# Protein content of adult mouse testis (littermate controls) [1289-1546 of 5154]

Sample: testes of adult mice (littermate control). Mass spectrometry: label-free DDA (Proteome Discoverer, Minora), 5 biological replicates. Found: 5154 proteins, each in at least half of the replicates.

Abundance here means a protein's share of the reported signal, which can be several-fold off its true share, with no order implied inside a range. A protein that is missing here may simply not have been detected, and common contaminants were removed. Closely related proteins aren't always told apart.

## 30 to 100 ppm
111008249-111031723(-); Abcf1; Acad8; Acad9; Acr; Acsl1; Actl7a; Actr2; Actrt2; Adam5; Adss2; Agpat4; Aimp2; Akr1c6; Alyref; Anxa4; Appl2; Arf5; Arglu1.
Arih1; Armc12; Armc8; Arpc1b; Asl; Atad3a; Atl3; Atp5if1; Atp5mf; Atp6v1c1; Baz1a; Bcap31; Bclaf1; Cavin1; Ccar1; Ccdc136; Ccs; Cd109; Cdkn2aip.
Cfap300; Cfh; Chchd6; Chmp4b; Chtop; Clmn; Cluh; Cog1; Cog4; Copg1; Cops5; Cops7a; Cotl1; Cpsf1; Cstb; Cutc; Cyb5r1; Dbil5; Dcps.
Ddx21; Ddx42; Decr1; Dhrs1; Dhrs4; Dhx30; Dkkl1; Dnaaf5; Dnajb13; Dnajc2; Dnajc8; Dpy19l2; Drc1; Edf1; Eif3h; Eif4b; Elapor1; Eloc; Erlin1.
Ero1a; Fam118b; Fam98b; Fbl; Fscb; Fyco1; Fyttd1; G6pdx; Gclc; Ggct; Gk; Gnao1; Gnpda2; Gsk3a; Gstm6; Gstt3; Gtf2i; H2bu2; Hacd3.
Hcfc1; Hdgfl2; Hdhd5; Hdlbp; Hmgb3; Hmgcl; Hnrnpdl; Hp; Hp1bp3; Hprt1; Hspa14; Hspbp1; Hspg2; Ift22; Ift56; Ift70a2; Ift70b; Ighg1; Ipo7.
Izumo4; Kif27; Kif2c; Klc4; Klhl10; Kpna3; Kyat1; Lman1; Lum; Mael; Man2b2; Mapre3; Marcksl1; Mat2a; Mcm2; Mcm6; Mia3; Mob1a; Mthfd1.
Mtor; Mtr; Mtx1; Mybbp1a; Mydgf; Myl6; Mylk; Myo6; Naga; Napg; Ndufa7; Ndufs3; Ndufs8; Nectin2; Nfs1; Nit1; Nmt2; NM_008826_1-Pfkl_cds; NM_153150_1-Slc25a1_cds.
Nop58; Nphp1; Nub1; Nudt21; Nup210l; Nup50; Nxf1; Opa1; Oplah; Pabpn1; Pacs1; Pafah1b3; Pak2; Pcbp3; Pde1c; Pde6d; Pebp4; Pex14; Pgm2l1.
Pgrmc1; Pgrmc2; Pi4ka; Picalm; Pin1; Pitpna; Plpbp; Ppa2; Ppih; Ppp4r1; Prm3; Prpsap2; Psma8; Psmd14; Ptgr2; Ptpn11; Protein C19orf12 homolog (Q8WUR0); Rab6b; Ranbp3.
Rbm8a; Rexo2; Rpa1; Rpl37a; Rps6ka3; Rtn1; Sap30bp; Sar1b; Saysd1; Scamp1; Scrn1; Sdr39u1; Sec13; Sec61b; Sec63; Sel1l; Sepsecs; Sil1; Sirt2.
Slc16a1; Slc25a10; Slc25a13; Slc44a2; Smarcc2; Snrpn; Snu13; Snx3; Son; Spag1; Spag16; Spata33; Spcs2; Spr; Src; Srpk1; Srprb; Ssrp1; Stambp.
Stat4; Stom; Sympk; Tbc1d15; Tbcel; Tdrd9; Tekt2; Tekt3; Tex14; Thnsl1; Tm9sf2; Tmed4; Tmed9; Tmem205; Top1; Trafd1; Ttc12; Ttll12; Txndc5.
Ube3a; Ube4a; Ubxn6; Usp34; Vcam1; Vps36; Wbp11; Zc3h14; Zmynd10; Znf326; Zyx.